PERM1 PGC-1 and ERR-induced regulator in muscle protein 1, Homo sapiens

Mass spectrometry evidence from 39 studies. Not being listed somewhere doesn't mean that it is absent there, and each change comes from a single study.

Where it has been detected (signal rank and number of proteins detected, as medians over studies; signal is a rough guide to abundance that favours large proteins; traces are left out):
type 2 skeletal muscle fibers — #670 of 1900 (1 study)
type 1 skeletal muscle fibers — #690 of 1900 (1 study)
skeletal muscle — #980 of 2300 (12 studies, middle half 870 to 1100)
soleus muscle — #1500 of 4700 (2 studies, 1100 to 1900)
left atrial appendage — #1000 of 2200 (1 study)
skeletal muscle fibers — #1100 of 2300 (6 studies, 500 to 1300)
heart left ventricle — #1600 of 4300 (4 studies, 780 to 1800)
left ventricle — #1700 of 4700 (4 studies, 1400 to 2200)
heart — #1900 of 4300 (2 studies, 1800 to 1900)
left atrium — #2100 of 5300 (1 study)
muscle-tendon tissue — #1700 of 3000 (1 study)
right atrium — #2400 of 5200 (2 studies, 2200 to 2600)
interventricular septum — #2600 of 5400 (1 study)
right ventricle myocardium — #1800 of 2600 (1 study)
myocardium — #2800 of 6000 (1 study)
AGS cells — #3100 of 5200 (2 studies, 2900 to 3300)

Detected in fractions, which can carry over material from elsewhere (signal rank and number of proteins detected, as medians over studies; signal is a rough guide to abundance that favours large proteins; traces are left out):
skeletal muscle, mitochondria-enriched fraction — #330 of 1100 (1 study)

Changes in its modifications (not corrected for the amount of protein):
S156 phosphorylation (Q5SV97): advanced heart failure vs non-failing control — left ventricle myocardium of adult humans — 2-fold lower (n=8)
T447 phosphorylation (Q5SV97): DYRK1A(WT)-SFB overexpression vs parental — human RPE-1 retinal pigment epithelial cells — 2-fold higher (n=4)
T447 phosphorylation (Q5SV97): kinase-dead DYRK1A(K188R)-SFB vs wild-type DYRK1A-SFB overexpression — human RPE-1 retinal pigment epithelial cells — 1.5-fold lower (n=4)